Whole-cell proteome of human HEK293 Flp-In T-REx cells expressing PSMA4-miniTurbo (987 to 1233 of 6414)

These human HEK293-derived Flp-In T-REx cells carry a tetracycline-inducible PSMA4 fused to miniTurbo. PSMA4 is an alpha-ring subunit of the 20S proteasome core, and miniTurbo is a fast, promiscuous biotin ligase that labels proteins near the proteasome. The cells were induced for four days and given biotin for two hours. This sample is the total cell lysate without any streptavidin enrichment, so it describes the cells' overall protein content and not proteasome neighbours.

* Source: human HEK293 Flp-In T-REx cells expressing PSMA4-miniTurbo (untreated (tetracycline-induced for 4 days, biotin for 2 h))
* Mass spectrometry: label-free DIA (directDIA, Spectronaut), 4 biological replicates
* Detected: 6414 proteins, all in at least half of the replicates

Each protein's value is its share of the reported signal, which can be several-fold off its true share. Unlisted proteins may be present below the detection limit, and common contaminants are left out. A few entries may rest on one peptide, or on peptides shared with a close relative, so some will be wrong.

| rank | symbol | accession | description | abundance (ppm) |
| --- | --- | --- | --- | --- |
| 987 | EIF3D | O15371 | Eukaryotic translation initiation factor 3 subunit D | 240 |
| 988 | RBM12 | Q9NTZ6 | RNA-binding protein 12 | 240 |
| 989 | DDX46 | Q7L014 | Probable ATP-dependent RNA helicase DDX46 | 230 |
| 990 | PPIC | P45877 | Peptidyl-prolyl cis-trans isomerase C | 230 |
| 991 | SIGMAR1 | Q99720 | Sigma non-opioid intracellular receptor 1 | 230 |
| 992 | RPA2 | P15927 | Replication protein A 32 kDa subunit | 230 |
| 993 | TRA2B | P62995 | Transformer-2 protein homolog beta | 230 |
| 994 | MCM4 | P33991 | DNA replication licensing factor MCM4 | 230 |
| 995 | TMEM109 | Q9BVC6 | Voltage-gated monoatomic cation channel TMEM109 | 230 |
| 996 | RPA1 | P27694 | Replication protein A 70 kDa DNA-binding subunit | 230 |
| 997 | TMEM11 | P17152 | Transmembrane protein 11, mitochondrial | 230 |
| 998 | CIAO2A | Q9H5X1 | Cytosolic iron-sulfur assembly component 2A | 230 |
| 999 | ACP1 | P24666 | Low molecular weight phosphotyrosine protein phosphatase | 230 |
| 1000 | RAE1 | P78406 | mRNA export factor RAE1 | 230 |
| 1001 | MRPS21 | P82921 | Small ribosomal subunit protein bS21m | 230 |
| 1002 | PGM3 | O95394 | Phosphoacetylglucosamine mutase | 230 |
| 1003 | COLGALT1 | Q8NBJ5 | Procollagen galactosyltransferase 1 | 230 |
| 1004 | LSM14A | Q8ND56 | Protein LSM14 homolog A | 230 |
| 1005 | GSS | P48637 | Glutathione synthetase | 230 |
| 1006 | DNM1L | O00429 | Dynamin-1-like protein | 230 |
| 1007 | NAA15 | Q9BXJ9 | N-alpha-acetyltransferase 15, NatA auxiliary subunit | 230 |
| 1008 | POLR2E | P19388 | DNA-directed RNA polymerases I, II, and III subunit RPABC1 | 230 |
| 1009 | TCOF1 | Q13428 | Treacle protein | 230 |
| 1010 | DDX42 | Q86XP3 | ATP-dependent RNA helicase DDX42 | 230 |
| 1011 | YBX3 | P16989 | Y-box-binding protein 3 | 230 |
| 1012 | CD2BP2 | O95400 | CD2 antigen cytoplasmic tail-binding protein 2 | 230 |
| 1013 | DNAJB1 | P25685 | DnaJ homolog subfamily B member 1 | 230 |
| 1014 | TOMM40 | O96008 | Mitochondrial import receptor subunit TOM40 homolog | 230 |
| 1015 | AGPAT1 | Q99943 | 1-acyl-sn-glycerol-3-phosphate acyltransferase alpha | 230 |
| 1016 | UBE2A | P49459 | Ubiquitin-conjugating enzyme E2 A | 230 |
| 1017 | SRPRB | Q9Y5M8 | Signal recognition particle receptor subunit beta | 230 |
| 1018 | GOLPH3 | Q9H4A6 | Golgi phosphoprotein 3 | 230 |
| 1019 | TMEM14C | Q9P0S9 | Transmembrane protein 14C | 230 |
| 1020 | SAE1 | Q9UBE0 | SUMO-activating enzyme subunit 1 | 230 |
| 1021 | DDAH1 | O94760 | N(G),N(G)-dimethylarginine dimethylaminohydrolase 1 | 230 |
| 1022 | IQGAP1 | P46940 | Ras GTPase-activating-like protein IQGAP1 | 230 |
| 1023 | RSU1 | Q15404 | Ras suppressor protein 1 | 230 |
| 1024 | RBM14 | Q96PK6 | RNA-binding protein 14 | 230 |
| 1025 | IPO4 | Q8TEX9 | Importin-4 | 230 |
| 1026 | GTPBP4 | Q9BZE4 | GTP-binding protein 4 | 230 |
| 1027 | ATP2A2 | P16615 | Sarcoplasmic/endoplasmic reticulum calcium ATPase 2 | 230 |
| 1028 | ABRACL | Q9P1F3 | Costars family protein ABRACL | 230 |
| 1029 | GMFB | P60983 | Glia maturation factor beta | 230 |
| 1030 | DDX6 | P26196 | Probable ATP-dependent RNA helicase DDX6 | 230 |
| 1031 | AP1S1 | P61966 | AP-1 complex subunit sigma-1A | 230 |
| 1032 | HMGCS1 | Q01581 | Hydroxymethylglutaryl-CoA synthase, cytoplasmic | 230 |
| 1033 | HNRNPDL | O14979 | Heterogeneous nuclear ribonucleoprotein D-like | 230 |
| 1034 | MAPK1 | P28482 | Mitogen-activated protein kinase 1 | 230 |
| 1035 | DNAJC8 | O75937 | DnaJ homolog subfamily C member 8 | 230 |
| 1036 | PAFAH1B2 | P68402 | Platelet-activating factor acetylhydrolase IB subunit alpha2 | 230 |
| 1037 | COPE | O14579 | Coatomer subunit epsilon | 230 |
| 1038 | HIKESHI | Q53FT3 | Protein Hikeshi | 230 |
| 1039 | RPS27A | P62979 | Ubiquitin-ribosomal protein eS31 fusion protein | 230 |
| 1040 | TMEM43 | Q9BTV4 | Transmembrane protein 43 | 230 |
| 1041 | CYRIB | Q9NUQ9 | CYFIP-related Rac1 interactor B | 230 |
| 1042 | PPIL1 | Q9Y3C6 | Peptidyl-prolyl cis-trans isomerase-like 1 | 230 |
| 1043 | ECI2 | O75521 | Enoyl-CoA delta isomerase 2 | 230 |
| 1044 | ME2 | P23368 | NAD-dependent malic enzyme, mitochondrial | 230 |
| 1045 | BLOC1S2 | Q6QNY1 | Biogenesis of lysosome-related organelles complex 1 subunit 2 | 230 |
| 1046 | DCAF7 | P61962 | DDB1- and CUL4-associated factor 7 | 230 |
| 1047 | HNRNPAB | Q99729 | Heterogeneous nuclear ribonucleoprotein A/B | 220 |
| 1048 | GNL3 | Q9BVP2 | Guanine nucleotide-binding protein-like 3 | 220 |
| 1049 | OCIAD1 | Q9NX40 | OCIA domain-containing protein 1 | 220 |
| 1050 | DPYSL5 | Q9BPU6 | Dihydropyrimidinase-related protein 5 | 220 |
| 1051 | BZW1 | Q7L1Q6 | eIF5-mimic protein 2 | 220 |
| 1052 | RECQL | P46063 | ATP-dependent DNA helicase Q1 | 220 |
| 1053 | CPSF7 | Q8N684 | Cleavage and polyadenylation specificity factor subunit 7 | 220 |
| 1054 | NME3 | Q13232 | Nucleoside diphosphate kinase 3 | 220 |
| 1055 | NUBP1 | P53384 | Cytosolic Fe-S cluster assembly factor NUBP1 | 220 |
| 1056 | CARS2 | Q9HA77 | Probable cysteine--tRNA ligase, mitochondrial | 220 |
| 1057 | FDX1 | P10109 | Adrenodoxin, mitochondrial | 220 |
| 1058 | RPN2 | P04844 | Dolichyl-diphosphooligosaccharide--protein glycosyltransferase subunit 2 | 220 |
| 1059 | PELP1 | Q8IZL8 | Proline-, glutamic acid- and leucine-rich protein 1 | 220 |
| 1060 | COPS5 | Q92905 | COP9 signalosome complex subunit 5 | 220 |
| 1061 | MPC2 | O95563 | Mitochondrial pyruvate carrier 2 | 220 |
| 1062 | PKMYT1 | Q99640 | Membrane-associated tyrosine- and threonine-specific cdc2-inhibitory kinase | 220 |
| 1063 | BID | P55957 | BH3-interacting domain death agonist | 220 |
| 1064 | MRPL10 | Q7Z7H8 | Large ribosomal subunit protein uL10m | 220 |
| 1065 | SUCLA2 | Q9P2R7 | Succinate--CoA ligase [ADP-forming] subunit beta, mitochondrial | 220 |
| 1066 | COPB1 | P53618 | Coatomer subunit beta | 220 |
| 1067 | CKS1B | P61024 | Cyclin-dependent kinases regulatory subunit 1 | 220 |
| 1068 | TSFM | P43897 | Elongation factor Ts, mitochondrial | 220 |
| 1069 | HADH | Q16836 | Hydroxyacyl-coenzyme A dehydrogenase, mitochondrial | 220 |
| 1070 | SSB | P05455 | Lupus La protein | 220 |
| 1071 | PGRMC2 | O15173 | Membrane-associated progesterone receptor component 2 | 220 |
| 1072 | HDLBP | Q00341 | Vigilin | 220 |
| 1073 | VPS26A | O75436 | Vacuolar protein sorting-associated protein 26A | 220 |
| 1074 | AP3M1 | Q9Y2T2 | AP-3 complex subunit mu-1 | 220 |
| 1075 | SEC61A1 | P61619 | Protein transport protein Sec61 subunit alpha isoform 1 | 220 |
| 1076 | DTNA | Q9Y4J8 | Dystrobrevin alpha | 220 |
| 1077 | PITHD1 | Q9GZP4 | PITH domain-containing protein 1 | 220 |
| 1078 | KLC1 | Q07866 | Kinesin light chain 1 | 220 |
| 1079 | NUP58 | Q9BVL2 | Nucleoporin p58/p45 | 220 |
| 1080 | VPS35 | Q96QK1 | Vacuolar protein sorting-associated protein 35 | 220 |
| 1081 | GNPDA2 | Q8TDQ7 | Glucosamine-6-phosphate deaminase 2 | 220 |
| 1082 | SLC1A5 | Q15758 | Neutral amino acid transporter B(0) | 220 |
| 1083 | WDR18 | Q9BV38 | WD repeat-containing protein 18 | 220 |
| 1084 | TMEM65 | Q6PI78 | Transmembrane protein 65 | 220 |
| 1085 | RABAC1 | Q9UI14 | Prenylated Rab acceptor protein 1 | 220 |
| 1086 | DNAJC9 | Q8WXX5 | DnaJ homolog subfamily C member 9 | 220 |
| 1087 | CNDP2 | Q96KP4 | Cytosolic non-specific dipeptidase | 220 |
| 1088 | TACO1 | Q9BSH4 | Translational activator of cytochrome c oxidase 1 | 220 |
| 1089 | ACAD10 | Q6JQN1 | Acyl-CoA dehydrogenase family member 10 | 220 |
| 1090 | IMPDH1 | P20839 | Inosine-5'-monophosphate dehydrogenase 1 | 220 |
| 1091 | CSTF1 | Q05048 | Cleavage stimulation factor subunit 1 | 220 |
| 1092 | COPB2 | P35606 | Coatomer subunit beta' | 220 |
| 1093 | FABP5 | Q01469 | Fatty acid-binding protein 5 | 220 |
| 1094 | SNRPF | P62306 | Small nuclear ribonucleoprotein F | 220 |
| 1095 | HMGB1 | P09429 | High mobility group protein B1 | 220 |
| 1096 | PTPN11 | Q06124 | Tyrosine-protein phosphatase non-receptor type 11 | 220 |
| 1097 | POLR1C | O15160 | DNA-directed RNA polymerases I and III subunit RPAC1 | 220 |
| 1098 | SF3B2 | Q13435 | Splicing factor 3B subunit 2 | 220 |
| 1099 | TSNAX | Q99598 | Translin-associated protein X | 220 |
| 1100 | LASP1 | Q14847 | LIM and SH3 domain protein 1 | 220 |
| 1101 | NPC2 | P61916 | NPC intracellular cholesterol transporter 2 | 220 |
| 1102 | PSMD7 | P51665 | 26S proteasome non-ATPase regulatory subunit 7 | 220 |
| 1103 | PGAM5 | Q96HS1 | Serine/threonine-protein phosphatase PGAM5, mitochondrial | 220 |
| 1104 | YTHDF2 | Q9Y5A9 | YTH domain-containing family protein 2 | 220 |
| 1105 | LYRM2 | Q9NU23 | LYR motif-containing protein 2 | 220 |
| 1106 | CDK2AP1 | O14519 | Cyclin-dependent kinase 2-associated protein 1 | 220 |
| 1107 | ADK | P55263 | Adenosine kinase | 220 |
| 1108 | CLTB | P09497 | Clathrin light chain B | 220 |
| 1109 | AIMP1 | Q12904 | Aminoacyl tRNA synthase complex-interacting multifunctional protein 1 | 220 |
| 1110 | ZRANB2 | O95218 | Zinc finger Ran-binding domain-containing protein 2 | 220 |
| 1111 | MRPL20 | Q9BYC9 | Large ribosomal subunit protein bL20m | 220 |
| 1112 | ENO2 | P09104 | Gamma-enolase | 220 |
| 1113 | SNRPD3 | P62318 | Small nuclear ribonucleoprotein Sm D3 | 220 |
| 1114 | RCC1 | P18754 | Regulator of chromosome condensation | 220 |
| 1115 | RER1 | O15258 | Protein RER1 | 220 |
| 1116 | PDXP | Q96GD0 | Chronophin | 220 |
| 1117 | FAM98B | Q52LJ0 | Protein FAM98B | 220 |
| 1118 | IDE | P14735 | Insulin-degrading enzyme | 210 |
| 1119 | TSPAN13 | O95857 | Tetraspanin-13 | 210 |
| 1120 | YIPF5 | Q969M3 | Protein YIPF5 | 210 |
| 1121 | DYNC1I2 | Q13409 | Cytoplasmic dynein 1 intermediate chain 2 | 210 |
| 1122 | EXOSC2 | Q13868 | Exosome complex component RRP4 | 210 |
| 1123 | UBE2I | P63279 | SUMO-conjugating enzyme UBC9 | 210 |
| 1124 | DNAJB11 | Q9UBS4 | DnaJ homolog subfamily B member 11 | 210 |
| 1125 | TAPBP | O15533 | Tapasin | 210 |
| 1126 | MRI1 | Q9BV20 | Methylthioribose-1-phosphate isomerase | 210 |
| 1127 | TNPO1 | Q92973 | Transportin-1 | 210 |
| 1128 | TMEM256 | Q8N2U0 | Transmembrane protein 256 | 210 |
| 1129 | PFDN4 | Q9NQP4 | Prefoldin subunit 4 | 210 |
| 1130 | PSMB4 | P28070 | Proteasome subunit beta type-4 | 210 |
| 1131 | MRPL58 | Q14197 | Large ribosomal subunit protein mL62 | 210 |
| 1132 | CANX | P27824 | Calnexin | 210 |
| 1133 | FLOT2 | Q14254 | Flotillin-2 | 210 |
| 1134 | CAP1 | Q01518 | Adenylyl cyclase-associated protein 1 | 210 |
| 1135 | LONP1 | P36776 | Lon protease homolog, mitochondrial | 210 |
| 1136 | PPME1 | Q9Y570 | Protein phosphatase methylesterase 1 | 210 |
| 1137 | UFC1 | Q9Y3C8 | Ubiquitin-fold modifier-conjugating enzyme 1 | 210 |
| 1138 | SNAP29 | O95721 | Synaptosomal-associated protein 29 | 210 |
| 1139 | EPB41L2 | O43491 | Band 4.1-like protein 2 | 210 |
| 1140 | HSPH1 | Q92598 | Heat shock protein 105 kDa | 210 |
| 1141 | MRPL45 | Q9BRJ2 | Large ribosomal subunit protein mL45 | 210 |
| 1142 | COPS2 | P61201 | COP9 signalosome complex subunit 2 | 210 |
| 1143 | NAP1L1 | P55209 | Nucleosome assembly protein 1-like 1 | 210 |
| 1144 | XRN2 | Q9H0D6 | 5'-3' exoribonuclease 2 | 210 |
| 1145 | CKS2 | P33552 | Cyclin-dependent kinases regulatory subunit 2 | 210 |
| 1146 | CDKN2AIPNL | Q96HQ2 | CDKN2AIP N-terminal-like protein | 210 |
| 1147 | TRMT10C | Q7L0Y3 | tRNA methyltransferase 10 homolog C | 210 |
| 1148 | NAE1 | Q13564 | NEDD8-activating enzyme E1 regulatory subunit | 210 |
| 1149 | TSPAN14 | Q8NG11 | Tetraspanin-14 | 210 |
| 1150 | DYNLT1 | P63172 | Dynein light chain Tctex-type 1 | 210 |
| 1151 | HNRNPUL1 | Q9BUJ2 | Heterogeneous nuclear ribonucleoprotein U-like protein 1 | 210 |
| 1152 | TM9SF3 | Q9HD45 | Transmembrane 9 superfamily member 3 | 210 |
| 1153 | SUPT5H | O00267 | Transcription elongation factor SPT5 | 210 |
| 1154 | PLGRKT | Q9HBL7 | Plasminogen receptor (KT) | 210 |
| 1155 | NECAP2 | Q9NVZ3 | Adaptin ear-binding coat-associated protein 2 | 210 |
| 1156 | CLINT1 | Q14677 | Clathrin interactor 1 | 210 |
| 1157 | MSN | P26038 | Moesin | 210 |
| 1158 | ERLIN2 | O94905 | Erlin-2 | 210 |
| 1159 | UQCC2 | Q9BRT2 | Ubiquinol-cytochrome c reductase complex assembly factor 2 | 210 |
| 1160 | SNX2 | O60749 | Sorting nexin-2 | 210 |
| 1161 | SMC3 | Q9UQE7 | Structural maintenance of chromosomes protein 3 | 210 |
| 1162 | USP39 | Q53GS9 | Ubiquitin carboxyl-terminal hydrolase 39 | 210 |
| 1163 | DPH5 | Q9H2P9 | Diphthine methyl ester synthase | 210 |
| 1164 | TSR2 | Q969E8 | Pre-rRNA-processing protein TSR2 homolog | 210 |
| 1165 | EIF4E2 | O60573 | Eukaryotic translation initiation factor 4E type 2 | 210 |
| 1166 | PYM1 | Q9BRP8 | Partner of Y14 and mago | 210 |
| 1167 | ZNF207 | O43670 | BUB3-interacting and GLEBS motif-containing protein ZNF207 | 210 |
| 1168 | APEH | P13798 | Acylamino-acid-releasing enzyme | 210 |
| 1169 | RFC2 | P35250 | Replication factor C subunit 2 | 210 |
| 1170 | IPO9 | Q96P70 | Importin-9 | 210 |
| 1171 | SMAD2 | Q15796 | Mothers against decapentaplegic homolog 2 | 210 |
| 1172 | UBE2T | Q9NPD8 | Ubiquitin-conjugating enzyme E2 T | 210 |
| 1173 | SMN1 | Q16637 | Survival motor neuron protein | 210 |
| 1174 | PPP5C | P53041 | Serine/threonine-protein phosphatase 5 | 210 |
| 1175 | MRPS17 | Q9Y2R5 | Small ribosomal subunit protein uS17m | 210 |
| 1176 | AAAS | Q9NRG9 | Aladin | 210 |
| 1177 | CRABP2 | P29373 | Cellular retinoic acid-binding protein 2 | 210 |
| 1178 | UBQLN2 | Q9UHD9 | Ubiquilin-2 | 210 |
| 1179 | HNRNPH3 | P31942 | Heterogeneous nuclear ribonucleoprotein H3 | 210 |
| 1180 | MRPL13 | Q9BYD1 | Large ribosomal subunit protein uL13m | 210 |
| 1181 | GAMT | Q14353 | Guanidinoacetate N-methyltransferase | 210 |
| 1182 | LDAH | Q9H6V9 | Lipid droplet-associated hydrolase | 210 |
| 1183 | CYP51A1 | Q16850 | Lanosterol 14-alpha demethylase | 210 |
| 1184 | M6PR | P20645 | Cation-dependent mannose-6-phosphate receptor | 210 |
| 1185 | SNX5 | Q9Y5X3 | Sorting nexin-5 | 210 |
| 1186 | ARHGDIA | P52565 | Rho GDP-dissociation inhibitor 1 | 210 |
| 1187 | DNAAF5 | Q86Y56 | Dynein axonemal assembly factor 5 | 210 |
| 1188 | MCMBP | Q9BTE3 | Mini-chromosome maintenance complex-binding protein | 210 |
| 1189 | PPP1R7 | Q15435 | Protein phosphatase 1 regulatory subunit 7 | 210 |
| 1190 | THRAP3 | Q9Y2W1 | Thyroid hormone receptor-associated protein 3 | 210 |
| 1191 | PPT2 | Q9UMR5 | Lysosomal thioesterase PPT2 | 210 |
| 1192 | MTAP | Q13126 | S-methyl-5'-thioadenosine phosphorylase | 210 |
| 1193 | RABIF | P47224 | Guanine nucleotide exchange factor MSS4 | 210 |
| 1194 | UBL4A | P11441 | Ubiquitin-like protein 4A | 210 |
| 1195 | LYRM7 | Q5U5X0 | Complex III assembly factor LYRM7 | 210 |
| 1196 | CBX5 | P45973 | Chromobox protein homolog 5 | 210 |
| 1197 | NDUFS2 | O75306 | NADH dehydrogenase [ubiquinone] iron-sulfur protein 2, mitochondrial | 200 |
| 1198 | AIF1L | Q9BQI0 | Allograft inflammatory factor 1-like | 200 |
| 1199 | FAM3C | Q92520 | Protein FAM3C | 200 |
| 1200 | EIF2B4 | Q9UI10 | Translation initiation factor eIF2B subunit delta | 200 |
| 1201 | ENY2 | Q9NPA8 | Transcription and mRNA export factor ENY2 | 200 |
| 1202 | PSIP1 | O75475 | PC4 and SFRS1-interacting protein | 200 |
| 1203 | SGTA | O43765 | Small glutamine-rich tetratricopeptide repeat-containing protein alpha | 200 |
| 1204 | RAVER1 | Q8IY67 | Ribonucleoprotein PTB-binding 1 | 200 |
| 1205 | RPS28 | P62857 | Small ribosomal subunit protein eS28 | 200 |
| 1206 | PPP1R35 | Q8TAP8 | Protein phosphatase 1 regulatory subunit 35 | 200 |
| 1207 | SLX9 | Q9NSI2 | Ribosome biogenesis protein SLX9 homolog | 200 |
| 1208 | IARS2 | Q9NSE4 | Isoleucine--tRNA ligase, mitochondrial | 200 |
| 1209 | TOMM34 | Q15785 | Mitochondrial import receptor subunit TOM34 | 200 |
| 1210 | UBE2S | Q16763 | Ubiquitin-conjugating enzyme E2 S | 200 |
| 1211 | DTYMK | P23919 | Thymidylate kinase | 200 |
| 1212 | PSMG1 | O95456 | Proteasome assembly chaperone 1 | 200 |
| 1213 | AIP | O00170 | AH receptor-interacting protein | 200 |
| 1214 | NLE1 | Q9NVX2 | Notchless protein homolog 1 | 200 |
| 1215 | ELMO1 | Q92556 | Engulfment and cell motility protein 1 | 200 |
| 1216 | TMED10 | P49755 | Transmembrane emp24 domain-containing protein 10 | 200 |
| 1217 | ASS1 | P00966 | Argininosuccinate synthase | 200 |
| 1218 | PDCD6 | O75340 | Programmed cell death protein 6 | 200 |
| 1219 | YARS2 | Q9Y2Z4 | Tyrosine--tRNA ligase, mitochondrial | 200 |
| 1220 | POLE3 | Q9NRF9 | DNA polymerase epsilon subunit 3 | 200 |
| 1221 | CAPZA2 | P47755 | F-actin-capping protein subunit alpha-2 | 200 |
| 1222 | CTBP1 | Q13363 | C-terminal-binding protein 1 | 200 |
| 1223 | SCP2 | P22307 | Sterol carrier protein 2 | 200 |
| 1224 | SNRNP27 | Q8WVK2 | U4/U6.U5 small nuclear ribonucleoprotein 27 kDa protein | 200 |
| 1225 | PPM1G | O15355 | Protein phosphatase 1G | 200 |
| 1226 | PYGL | P06737 | Glycogen phosphorylase, liver form | 200 |
| 1227 | RAD23A | P54725 | UV excision repair protein RAD23 homolog A | 200 |
| 1228 | PFAS | O15067 | Phosphoribosylformylglycinamidine synthase | 200 |
| 1229 | RFC5 | P40937 | Replication factor C subunit 5 | 200 |
| 1230 | MRPS22 | P82650 | Small ribosomal subunit protein mS22 | 200 |
| 1231 | SPCS1 | Q9Y6A9 | Signal peptidase complex subunit 1 | 200 |
| 1232 | RTCA | O00442 | RNA 3'-terminal phosphate cyclase | 200 |
| 1233 | ELOC | Q15369 | Elongin-C | 200 |